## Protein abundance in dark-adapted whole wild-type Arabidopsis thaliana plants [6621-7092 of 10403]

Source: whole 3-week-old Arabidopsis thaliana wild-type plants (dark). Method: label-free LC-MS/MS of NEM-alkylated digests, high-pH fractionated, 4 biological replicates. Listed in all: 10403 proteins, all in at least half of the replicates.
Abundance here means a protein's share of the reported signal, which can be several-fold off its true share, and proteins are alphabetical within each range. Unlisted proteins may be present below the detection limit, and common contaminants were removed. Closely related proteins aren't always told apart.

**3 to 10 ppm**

| gene | description |
| --- | --- |
| AAC2 | ADP,ATP carrier protein 2, mitochondrial |
| ABCB29 | ABC transporter B family member 29, chloroplastic |
| ABCG12 | ABC transporter G family member 12 |
| ABCI1 | ABC transporter I family member 1 |
| ABCI17 | ABC transporter I family member 17 |
| ACP2 | Acyl carrier protein 2, chloroplastic |
| ACT | Agmatine coumaroyltransferase |
| AGB1 | GTP binding protein beta 1 |
| AGM2 | Arabinogalactan O-methyltransferase 2 |
| AHL10 | AT-hook motif nuclear-localized protein 10 |
| AHL12 | AT-hook motif nuclear-localized protein |
| ALPHAC-AD | AP-2 complex subunit alpha-2 |
| ANN3 | Annexin D3 |
| AP22.38 | G-protein coupled receptor |
| AP2M | AP-2 complex subunit mu |
| APS4 | ATP sulfurylase 4, chloroplastic |
| APX5 | L-ascorbate peroxidase 5, peroxisomal |
| ARO4 | Armadillo repeat only 4 |
| ASK10 | Shaggy-related protein kinase kappa |
| At1g01540 | Probable serine/threonine-protein kinase At1g01540 |
| At1g01930/F22M8_5 | F22M8.6 protein |
| At1g01970 | Pentatricopeptide repeat-containing protein At1g01970 |
| At1g06640 | 1-aminocyclopropane-1-carboxylate oxidase homolog 2 |
| At1g09160 | Probable protein phosphatase 2C 5 |
| At1g10890 | Arginine/glutamate-rich 1 protein |
| AT1G13810 | Restriction endonuclease, type II-like superfamily protein |
| AT1G13820 | Alpha/beta-Hydrolases superfamily protein |
| At1g15730 | At1g15730/F7H2_7 |
| AT1G16270 | F3O9.7 protein |
| At1g16860 | Uncharacterized membrane protein At1g16860 |
| At1g17360 | F28G4.18 protein |
| AT1G17600 | Disease resistance protein (TIR-NBS-LRR class) family |
| At1g18720 | At1g18720/F6A14_17 |
| At1g22200 | Endoplasmic reticulum vesicle transporter protein |
| At1g24610 | F21J9.27 |
| At1g30240 | Proline-, glutamic acid/leucine-rich protein |
| At1g36050 | Endoplasmic reticulum vesicle transporter protein |
| At1g47820 | T2E6.7 |
| At1g54920 | Auxilin-related protein 2 |
| At1g55340 | At1g55340 |
| At1g55530 | RING-type E3 ubiquitin transferase |
| At1g55830 | Coiled-coil protein |
| At1g62730 | At1g62730 |
| At1g63640 | P-loop nucleoside triphosphate hydrolases superfamily protein with CH (Calponin Homology) domain-containing protein |
| At1g64430 | Pentatricopeptide repeat (PPR) superfamily protein |
| At1g66345 | Pentatricopeptide repeat-containing protein At1g66345, mitochondrial |
| At1g66530 | Arginine--tRNA ligase, cytoplasmic |
| At1g70100 | Neurofilament heavy protein |
| AT1G73180 | Eukaryotic translation initiation factor 2A |
| At1g75170 | Sec14p-like phosphatidylinositol transfer family protein |
| At1g78200 | Probable protein phosphatase 2C 17 |
| At2g01640/T8O11.19 | Expressed protein |
| At2g01870 | At2g01870 |
| At2g02730 | At2g02730 |
| At2g16870 | Disease resistance protein (TIR-NBS-LRR class) family |
| At2g17350 | At2g17350 |
| At2g18400 | Putative ribosomal protein L6 |
| At2g18910 | Expressed protein |
| At2g19160 | At2g19160 |
| At2g19490 | DNA repair protein recA homolog 3, mitochondrial |
| At2g20550 | At2g20550 |
| At2g20950 | Phospholipase-like protein (PEARLI 4) family protein |
| At2g25240 | Serpin-Z10 |
| At2g29290 | Tropinone reductase homolog At2g29290 |
| At2g29320 | NAD(P)-binding Rossmann-fold superfamily protein |
| At2g30150 | UDP-Glycosyltransferase superfamily protein |
| At2g32500 | At2g32500 |
| At2g34050 | ATP synthase F1 complex assembly factor |
| At2g36360 | Galactose oxidase/kelch repeat superfamily protein |
| AT2G39170 | MEF2BNB-like protein |
| AT2G41030 | Polyglutamine-binding protein 1 |
| At2g41040 | Uncharacterized methyltransferase At2g41040, chloroplastic |
| AT2G41550 | Rho termination factor |
| AT2G42230 | TBCC domain-containing protein 1 |
| At2g43620 | Endochitinase At2g43620 |
| At2g43780 | At2g43780/F18O19.11 |
| At3g01860 | Uncharacterized protein At3g01860 |
| At3g03460 | Mediator of RNA polymerase II transcription subunit-like protein |
| At3g03770 | Probable inactive leucine-rich repeat receptor-like protein kinase At3g03770 |
| At3g07270 | GTP cyclohydrolase 1 |
| At3g08610 | NADH dehydrogenase [ubiquinone] 1 alpha subcomplex subunit 1 |
| At3g09480 | Histone H2B.5 |
| At3g10080 | Germin-like protein |
| AT3G13677 | Transcriptional regulator |
| At3g13800 | Metallo-hydrolase/oxidoreductase superfamily protein |
| At3g15810 | Protein LURP-one-related 12 |
| At3g16840 | P-loop containing nucleoside triphosphate hydrolases superfamily protein |
| At3g24420 | Alpha/beta-Hydrolases superfamily protein |
| At3g25700 | At3g25700 |
| At3g26730 | Putative RING zinc finger protein |
| AT3G28700 | Protein arginine methyltransferase NDUFAF7 |
| At3g29240 | AT3g29240/MXO21_9 |
| At3g33530 | Transducin family protein / WD-40 repeat family protein |
| At3g45850 | P-loop containing nucleoside triphosphate hydrolases superfamily protein |
| At3g46450 | SEC14 cytosolic factor family protein / phosphoglyceride transfer family protein |
| At3g48195 | Phox (PX) domain-containing protein |
| At3g51270 | non-specific serine/threonine protein kinase |
| At3g54440 | beta-galactosidase |
| At3g58630 | Sequence-specific DNA binding transcription factor |
| At3g58760 | Integrin-linked protein kinase family |
| At3g60450 | Phosphoglycerate mutase family protein |
| At3g60660 | SKA complex subunit 1 homolog |
| At3g61520 | Pentatricopeptide repeat-containing protein At3g61520, mitochondrial |
| At3g63550 | Putative RING-type E3 ubiquitin transferase C3H69 |
| At4g02405 | S-adenosyl-L-methionine-dependent methyltransferases superfamily protein |
| At4g09750 | NAD(P)-binding Rossmann-fold superfamily protein |
| At4g11521 | Putative cysteine-rich receptor-like protein kinase At4g11521 |
| At4g13590 | GDT1 family protein |
| At4g18372 | Small nuclear ribonucleoprotein family protein |
| At4g22285 | Ubiquitin C-terminal hydrolases superfamily protein |
| At4g22530 | S-adenosyl-L-methionine-dependent methyltransferases superfamily protein |
| At4g24800 | S-adenosyl-L-methionine-dependent methyltransferases superfamily protein |
| At4g25660 | At4g25660 |
| At4g26160 | Thioredoxin-like 2-1, chloroplastic |
| AT4G26620 | Sucrase-like protein |
| At4g26680 | Pentatricopeptide repeat-containing protein At4g26680, mitochondrial |
| At4g28990 | RNA-binding protein-like protein |
| At4g30490 | AFG1-like ATPase family protein |
| At4g30845 | DNA-directed RNA polymerase subunit beta |
| At4g32050 | At4g32050 |
| At4g32790 | Exostosin family protein |
| At4g33140 | AT4g33140/F4I10_70 |
| At4g35240 | DNA-directed RNA polymerase subunit beta, putative (DUF630 and DUF632) |
| At4g36210 | Transmembrane/coiled-coil protein (DUF726) |
| At4g39420 | Spatacsin carboxy-terminus protein |
| At5g04060 | Probable methyltransferase PMT7 |
| At5g06830 | CDK5RAP3 protein homolog |
| At5g08680 | ATP synthase subunit beta-3, mitochondrial |
| At5g09310 | Probable gamma-secretase subunit PEN-2 |
| At5g10810 | Enhancer of rudimentary homolog |
| AT5G11550 | ARM repeat superfamily protein |
| At5g17610 | At5g17610 |
| AT5G20400 | 2-oxoglutarate (2OG) and Fe(II)-dependent oxygenase superfamily protein |
| At5g22610 | Putative F-box/FBD/LRR-repeat protein At5g22610 |
| At5g26850 | Protein EFR |
| At5g35400 | tRNA pseudouridine synthase |
| AT5G41761 | LEM domain-containing protein |
| At5g42250 | Alcohol dehydrogenase-like 7 |
| AT5G42660.1 | AT5g42660/MJB21_3 |
| At5g43440 | 1-aminocyclopropane-1-carboxylate oxidase homolog 9 |
| At5g44410 | Berberine bridge enzyme-like 27 |
| AT5G45660 | Adenine phosphoribosyltransferase |
| At5g49110 | Fanconi anemia group I-like protein |
| AT5G49220 | Uncharacterized protein At5g49220 |
| At5g49390 | Serine/threonine-protein phosphatase 4 regulatory subunit-like protein |
| At5g49960 | Ion channel protein |
| At5g51650 | Protein MNN4-like |
| At5g52430 | At5g52430 |
| At5g58005 | AT5G58005 protein |
| AT5G58020 | Replication termination factor 2 |
| At5g58920 | Homeobox prospero protein |
| At5g61530 | Small G protein family protein / RhoGAP family protein |
| At5g61910 | DCD (Development and Cell Death) domain protein |
| At5g62290 | Chloride conductance regulatory protein ICln |
| At5g65685 | UDP-Glycosyltransferase superfamily protein |
| At5g67200 | Probable inactive receptor kinase At5g67200 |
| AtbZIP52 | AtbZIP transcription factor |
| ATG11 | Autophagy-related protein 11 |
| ATG8E | Autophagy-related protein 8e |
| ATIMP1A | Peptidase S24/S26A/S26B/S26C family protein |
| ATNEAP3 | Myosin heavy chain, cardiac protein |
| ATSEC23F | Protein transport protein SEC23 |
| B'ALPHA | Serine/threonine protein phosphatase 2A 57 kDa regulatory subunit B' alpha isoform |
| BBD1 | Bifunctional nuclease 1 |
| BCAT5 | Branched-chain-amino-acid aminotransferase 5, chloroplastic |
| BGAL4 | Beta-galactosidase 4 |
| BGLU47 | Beta-glucosidase 47 |
| BHLH121 | Basic helix-loop-helix (BHLH) DNA-binding superfamily protein |
| BLH3 | BEL1-like homeodomain protein 3 |
| BPL2 | RNA-binding (RRM/RBD/RNP motifs) family protein |
| BPP6 | At3g08670 |
| BUB3.1 | Mitotic checkpoint protein BUB3.1 |
| CAD1 | Probable cinnamyl alcohol dehydrogenase 1 |
| CBSCBSPB1 | CBS domain-containing protein CBSCBSPB1 |
| CC2 | Emb|CAB53482.1 |
| CDKB1-1 | Cyclin-dependent kinase B1-1 |
| CDKB2-1 | Cyclin-dependent kinase B2-1 |
| CHC1 | Clathrin heavy chain 1 |
| CHR8 | Chromatin remodeling 8 |
| CHS | Chalcone synthase |
| CIP4 | COP1-interacting protein 4 |
| CKA2 | Casein kinase II subunit alpha-2 |
| CKL1 | Casein kinase 1-like protein 1 |
| CLPB4 | Chaperone protein ClpB4, mitochondrial |
| CLPS3 | Protein CLP1 homolog |
| CNGC7 | Putative cyclic nucleotide-gated ion channel 7 |
| COBL11 | COBRA-like protein 11 |
| COG3 | Conserved oligomeric Golgi complex subunit 3 |
| CPD | Cytochrome P450 superfamily protein |
| CRCK2 | Calmodulin-binding receptor-like cytoplasmic kinase 2 |
| CRL1 | NAD(P)-binding Rossmann-fold superfamily protein |
| CSLA1 | Probable glucomannan 4-beta-mannosyltransferase 1 |
| CUL3A | Cullin-3A |
| CYCH1-1 | Cyclin-H1-1 |
| CYP706A4 | Cytochrome P450, family 706, subfamily A, polypeptide 4 |
| CYP71A22 | Cytochrome P450 71A22 |
| CYP72A15 | Cytochrome P450, family 72, subfamily A, polypeptide 15 |
| CYP76C1 | Cytochrome P450 76C1 |
| CYP76C2 | Cytochrome P450 76C2 |
| CYP81D8 | Cytochrome P450, family 81, subfamily D, polypeptide 8 |
| DAW1 | Transducin/WD40 repeat-like superfamily protein |
| DIR7 | Dirigent protein 7 |
| DJ1E | DJ-1 protein homolog E |
| DL3800W | OBP33pep like protein |
| DL3935W | Uveal autoantigen with coiled-coil/ankyrin |
| DMS3 | Protein DEFECTIVE IN MERISTEM SILENCING 3 |
| DPB | Transcription factor-like protein DPB |
| DPMS1 | Dolichol-phosphate mannosyltransferase subunit 1 |
| DRT101 | Phosphoacetylglucosamine mutase |
| DSS1(I) | 26S proteasome complex subunit SEM1 |
| ECA2 | Calcium-transporting ATPase 2, endoplasmic reticulum-type |
| ECR1 | NEDD8-activating enzyme E1 catalytic subunit |
| EDR4 | Protein ENHANCED DISEASE RESISTANCE 4 |
| EER5 | Enhanced ethylene response protein 5 |
| EHD2 | EH domain-containing protein 2 |
| ELD1 | Glycosyltransferase-like KOBITO 1 |
| ELI5 | Phenylacetaldehyde synthase |
| ELP5 | Elongator complex protein 5 |
| EMB1441 | Gb|AAF56406.1 |
| EMB2756 | Transmembrane protein (DUF616) |
| EMB3006 | At4g19350 |
| EML4 | Protein EMSY-LIKE 4 |
| EOL1 | Protein ENHANCER OF LHP1 1 |
| EXLB1 | Expansin-like B1 |
| EXPA13 | Expansin-A13 |
| F11F8_15 | FAD/NAD(P)-binding oxidoreductase family protein |
| F13G24.180 | Dentin sialophosphoprotein-like protein |
| F2P24.13 | Alpha/beta-Hydrolases superfamily protein |
| F8A24.10 | AT3g09850/F8A24_10 |
| F8J2_70 | RAB6-interacting golgin |
| F9L1.6 | F9L1.6 |
| FATA | Oleoyl-acyl carrier protein thioesterase 1, chloroplastic |
| FATA2 | Oleoyl-acyl carrier protein thioesterase 2, chloroplastic |
| FD3 | Ferredoxin-3, chloroplastic |
| FH1 | Formin-like protein 1 |
| FIP2 | Protein FIP2 |
| FKGP | Bifunctional fucokinase/GDP-fucose pyrophosphorylase |
| FLA13 | Fasciclin-like arabinogalactan protein 13 |
| FLXL4 | Protein FLX-like 4 |
| FMOGS-OX5 | Flavin-containing monooxygenase FMO GS-OX5 |
| FPA | Flowering time control protein FPA |
| FUT5 | Probable fucosyltransferase 5 |
| FZL | Probable transmembrane GTPase FZO-like, chloroplastic |
| GH3.15 | Indole-3-acetic acid-amido synthetase GH3.15 |
| GLB3 | Two-on-two hemoglobin-3 |
| GLCAT14B | Beta-glucuronosyltransferase GlcAT14B |
| GNL1 | ARF guanine-nucleotide exchange factor GNL1 |
| GSTU1 | Glutathione S-transferase U1 |
| HAB2 | Protein phosphatase 2C 7 |
| HGPT | Hypoxanthine phosphoribosyltransferase |
| HOS1 | E3 ubiquitin-protein ligase HOS1 |
| HSFA1B | Heat stress transcription factor A-1b |
| HSFB2B | Heat stress transcription factor B-2b |
| HSP21.7 | 21.7 kDa class VI heat shock protein |
| HSP90-3 | Heat shock protein 90-3 |
| HSP90-4 | Heat shock protein 90-4 |
| HVA22A | HVA22-like protein a |
| IAN13 | Immune-associated nucleotide-binding protein 13 |
| ICR4 | Interactor of constitutive active ROPs 4 |
| ING2 | PHD finger protein ING2 |
| INT4 | Inositol transporter 4 |
| ISA2 | Isoamylase 2, chloroplastic |
| JJJ1 | DNAJ protein JJJ1 homolog |
| KAI2 | Probable esterase KAI2 |
| KAS | 3-oxoacyl-[acyl-carrier-protein] synthase, mitochondrial |
| KEA3 | K(+) efflux antiporter 3, chloroplastic |
| KO | Ent-kaurene oxidase, chloroplastic |
| LA2 | La protein 2 |
| LDL3 | Lysine-specific histone demethylase 1 homolog 3 |
| LECRK-V4 | Concanavalin A-like lectin protein kinase family protein |
| LKR | Lysine-ketoglutarate reductase/saccharopine dehydrogenase bifunctional enzyme |
| LOG1 | Cytokinin riboside 5'-monophosphate phosphoribohydrolase LOG1 |
| LPAT2 | 1-acyl-sn-glycerol-3-phosphate acyltransferase 2 |
| LSG1-2 | GTPase LSG1-2 |
| LUH | Transcriptional corepressor LEUNIG_HOMOLOG |
| LUT2 | Lycopene epsilon cyclase, chloroplastic |
| LYK3 | LysM domain receptor-like kinase 3 |
| LYK5 | Protein LYK5 |
| MAC12.8 | Nuclear factor kappa-B-binding protein |
| MAC9.6 | Stress up-regulated Nod 19 protein |
| MAPKKK6 | Mitogen-activated protein kinase kinase kinase 6 |
| MASP1 | At4g03260 |
| MBD4 | Methyl-CpG-binding domain-containing protein 4 |
| MBD9 | Methyl-CpG-binding domain-containing protein 9 |
| MBM17.11 | U2 small nuclear ribonucleoprotein auxiliary factor-like protein |
| MCK7.8 | AT5G58210 protein |
| MCM2 | DNA replication licensing factor MCM2 |
| MCM5 | DNA replication licensing factor MCM5 |
| MCM7 | DNA replication licensing factor MCM7 |
| MCO15.13 | glucan endo-1,3-beta-D-glucosidase |
| MCTP5 | Multiple C2 domain and transmembrane region protein 5 |
| MED3 | Mediator of RNA polymerase II transcription subunit |
| MEE23 | Monolignol oxidoreductase AtBBE-like 15 |
| MEE49 | At4g01560 |
| MEE67 | Mitochondrial import inner membrane translocase subunit Tim17/Tim22/Tim23 family protein |
| MES10 | Methylesterase 10 |
| MGH6.2 | Ribosomal protein S5/Elongation factor G/III/V family protein |
| MHJ24.11 | AT5G64130 protein |
| MHK10.3 | ESSS subunit of NADH:ubiquinone oxidoreductase (Complex I) protein |
| MIJ24.8 | TLD-domain containing nucleolar protein |
| MJK13.11 | AT3g15450/MJK13_11 |
| MJK13.8 | At3g15420 |
| MKD10.80 | S-adenosyl-L-methionine-dependent methyltransferases superfamily protein |
| ML5 | Protein MEI2-like 5 |
| MO1 | Monooxygenase 1 |
| MO2 | Monooxygenase 2 |
| MOP10.2 | AT5g05480/MOP10_2 |
| MORF3 | Multiple organellar RNA editing factor 3, mitochondrial |
| MORF4 | Multiple organellar RNA editing factor 4, mitochondrial |
| MOS14 | Transportin MOS14 |
| MOS2 | Protein MOS2 |
| MOT2 | Molybdate transporter 2 |
| MPF21.12 | S-adenosyl-L-methionine-dependent methyltransferases superfamily protein |
| MPK4 | Mitogen-activated protein kinase 4 |
| MPL12.1 | At5g46230 |
| MPS1 | Serine/threonine-protein kinase MPS1 |
| MRN17.9 | Prolylcarboxypeptidase-like protein |
| MSF19.7 | Afadin/alpha-actinin-binding protein |
| MSF3.23 | SET domain-containing protein |
| MSL10 | Mechanosensitive ion channel protein 10 |
| MSL6 | Mechanosensitive ion channel protein 6 |
| MT-CYB | Cytochrome b |
| MTERF30 | At1g61980 |
| MTN2 | Phosphorylase superfamily protein |
| MUA22.21 | Leucine-rich repeat protein kinase family protein |
| MUB3.17 | At5g64650 |
| MUK11.3 | At5g04750 |
| MWF20.9 | AT5g43400/MWF20_9 |
| MXL8.16 | Dentin sialophosphoprotein-like protein |
| MYA2 | Myosin 2 |
| MYN21.7 | Transmembrane protein C9orf5 protein |
| MYOB1 | Myosin-binding protein 1 |
| NADKC | Calmodulin calcium-dependent NAD kinase |
| ND1 | NADH-ubiquinone oxidoreductase chain 1 |
| ndhL | NAD(P)H-quinone oxidoreductase subunit L, chloroplastic |
| NIA1 | Nitrate reductase [NADH] 1 |
| NOA1 | NO-associated protein 1, chloroplastic/mitochondrial |
| NOC2 | Nucleolar complex-associated protein 2 |
| NOC4 | Protein NUCLEOLAR COMPLEX ASSOCIATED 4 |
| NOT10 | AT5g35440/MOK9_2 |
| NRPB7 | DNA-directed RNA polymerase II subunit 7 |
| NSUN5 | 25S rRNA (cytosine-C(5))-methyltransferase NSUN5 |
| NUP107 | Nuclear pore complex protein NUP107 |
| NUP214 | Nuclear pore complex protein NUP214 |
| OFUT31 | O-fucosyltransferase 31 |
| OR | Protein ORANGE, chloroplastic |
| ORP2A | Oxysterol-binding protein-related protein 2A |
| OXA1 | Mitochondrial inner membrane protein OXA1 |
| P2 | NADP-dependent alkenal double bond reductase P2 |
| PA200 | Proteasome activator subunit 4 |
| PBL19 | Probable serine/threonine-protein kinase PBL19 |
| PCRK2 | Serine/threonine-protein kinase PCRK2 |
| PDP1 | PWWP domain-containing protein 1 |
| PER19 | Peroxidase 19 |
| PER25 | Peroxidase 25 |
| PFK1 | ATP-dependent 6-phosphofructokinase 1 |
| PFK5 | ATP-dependent 6-phosphofructokinase 5, chloroplastic |
| PGM | Phosphoglycerate mutase-like protein |
| PGPP1 | Phosphatidylglycerophosphate phosphatase 1, chloroplastic/mitochondrial |
| PHT2-1 | Inorganic phosphate transporter 2-1, chloroplastic |
| PHYE | Phytochrome E |
| PICALM1B | ENTH/ANTH/VHS superfamily protein |
| PIMT2 | Protein-L-isoaspartate O-methyltransferase |
| PIX13 | Probable serine/threonine-protein kinase PIX13 |
| PMAT1 | Phenolic glucoside malonyltransferase 1 |
| PP16-2 | 16 kDa phloem protein 2 |
| PPC3 | Phosphoenolpyruvate carboxylase 3 |
| PPD7 | PsbP domain-containing protein 7, chloroplastic |
| PYL4 | Abscisic acid receptor PYL4 |
| QS | Quinolinate synthase, chloroplastic |
| RABG3C | Ras-related protein RABG3c |
| RAT5 | Histone H2A.6 |
| RBOHC | Respiratory burst oxidase homolog protein C |
| RDM16 | Protein RDM16 |
| REM10 | B3 domain-containing protein REM10 |
| REP | Rab escort protein 1 |
| RER2 | Protein RETICULATA-RELATED 2, chloroplastic |
| RFK1 | Probable LRR receptor-like serine/threonine-protein kinase At1g29720 |
| RH16 | DEAD-box ATP-dependent RNA helicase 16 |
| RH57 | DEAD-box ATP-dependent RNA helicase 57 |
| RH9 | DEAD-box ATP-dependent RNA helicase 9, mitochondrial |
| RIBA2 | Monofunctional riboflavin biosynthesis protein RIBA 2, chloroplastic |
| RLP34 | Receptor like protein |
| RLT1 | Homeobox-DDT domain protein RLT1 |
| RPL36B | Large ribosomal subunit protein eL36y |
| RPN2B | 26S proteasome non-ATPase regulatory subunit 1 homolog B |
| RPS17C | Small ribosomal subunit protein eS17x |
| SAC3B | SAC3/GANP/Nin1/mts3/eIF-3 p25 family |
| SAG101 | Senescence-associated carboxylesterase 101 |
| SCO2 | Protein disulfide-isomerase SCO2 |
| SCPL20 | Serine carboxypeptidase-like 20 |
| SCYL2B | SCY1-like protein 2 B |
| SDR | Tropinone reductase homolog At2g29360 |
| SEC13A | Protein transport protein SEC13 homolog A |
| SEC23B | Protein transport protein SEC23 B |
| SEC23C | Protein transport protein SEC23 C |
| SEC24C | Protein transport protein SEC24 C |
| SHOU4L2 | At4g22290 |
| SIGB | RNA polymerase sigma factor sigB |
| SK1 | shikimate kinase |
| SKI2 | DExH-box ATP-dependent RNA helicase DExH11 |
| SLP1 | Calcineurin-like metallo-phosphoesterase superfamily protein |
| SMD1A | Small nuclear ribonucleoprotein SmD1a |
| SMP1 | Pre-mRNA-splicing factor SLU7-A |
| SMT3 | 24-methylenesterol C-methyltransferase 3 |
| SNL5 | SIN3-like 5 |
| SPL1 | Squamosa promoter-binding-like protein 1 |
| SPX4 | SPX domain-containing protein 4 |
| SRF1 | Protein STRUBBELIG-RECEPTOR FAMILY 1 |
| SRF8 | STRUBBELIG-receptor family 8 |
| SRK2C | Serine/threonine-protein kinase SRK2C |
| srpk3 | Protein kinase superfamily protein |
| SS3 | Starch synthase 3 |
| SSP5 | At5g11860 |
| SSRP1 | FACT complex subunit SSRP1 |
| STI | Protein STICHEL |
| STIPL1 | Septin and tuftelin-interacting protein 1 homolog 1 |
| STR7 | Rhodanese-like domain-containing protein 7 |
| SUB | Leucine-rich repeat protein kinase family protein |
| SWAP70 | At2g30880/F7F1.9 |
| SWI3B | SWI/SNF complex subunit SWI3B |
| SYNC3 | Asparagine--tRNA ligase, cytoplasmic 3 |
| SYP42 | Syntaxin-42 |
| T17F15.190 | DNAJ heat shock family protein |
| T22N19_120 | At5g13470 |
| T2E22.4 | AT3g12650/T2E22_103 |
| T3F12.1 | AT4G08690 protein |
| T7M13.15 | Single-stranded nucleic acid binding R3H protein |
| T8B10_80 | At3g60420 |
| TATB | Sec-independent protein translocase protein TATB, chloroplastic |
| TATC | Sec-independent protein translocase protein TATC, chloroplastic |
| TBL15 | Protein trichome birefringence-like 15 |
| TBL2 | Protein trichome birefringence-like 2 |
| TEB | Helicase and polymerase-containing protein TEBICHI |
| TIF3B1 | Eukaryotic translation initiation factor 3 subunit B |
| TIN1 | Protein TUNICAMYCIN INDUCED 1 |
| TK1B | Thymidine kinase b |
| TKPR2 | Tetraketide alpha-pyrone reductase 2 |
| TMN11 | Transmembrane 9 superfamily member |
| TMN8 | Transmembrane 9 superfamily member 8 |
| TOPP2 | Serine/threonine-protein phosphatase PP1 isozyme 2 |
| TPC1 | Two pore calcium channel protein 1 |
| TPS8 | Probable alpha,alpha-trehalose-phosphate synthase [UDP-forming] 8 |
| TRS130 | Trafficking protein particle complex II-specific subunit 130 homolog |
| TRZ4 | ribonuclease Z |
| TSM1 | Tapetum-specific methyltransferase 1 |
| UBC14 | Ubiquitin-conjugating enzyme E2 14 |
| UBC18 | Probable ubiquitin-conjugating enzyme E2 18 |
| UBC7 | Ubiquitin-conjugating enzyme E2 7 |
| Ubinuclein | Wound-responsive family protein |
| UBP13 | ubiquitinyl hydrolase 1 |
| UBP1B | Oligouridylate-binding protein 1B |
| UBP3 | Ubiquitin carboxyl-terminal hydrolase 3 |
| UGT71B1 | UDP-glycosyltransferase 71B1 |
| UGT73B1 | UDP-glycosyltransferase 73B1 |
| UGT73B2 | UDP-glucosyl transferase 73B2 |
| UGT75C1 | UDP-glycosyltransferase 75C1 |
| UGT84A3 | UDP-glycosyltransferase 84A3 |
| UKL1 | Uridine/cytidine kinase UKL1, chloroplastic |
| UPL6 | HECT-type E3 ubiquitin transferase |
| VAMP721 | Vesicle-associated membrane protein 721 |
| VHA-B1 | V-type proton ATPase subunit B1 |
| VPS52 | Vacuolar protein sorting-associated protein 52 A |
| VSR3 | Vacuolar-sorting receptor 3 |
| WAK2 | Wall-associated receptor kinase 2 |
| WAKL11 | Putative wall-associated receptor kinase-like 11 |
| WIP1 | WPP domain-interacting protein 1 |
| WRKY3 | Probable WRKY transcription factor 3 |
| XTH28 | Probable xyloglucan endotransglucosylase/hydrolase protein 28 |
| YLS8 | mRNA splicing factor, thioredoxin-like U5 snRNP |
| Z-ISO | 15-cis-zeta-carotene isomerase, chloroplastic |
| ZFP8 | Zinc finger protein 8 |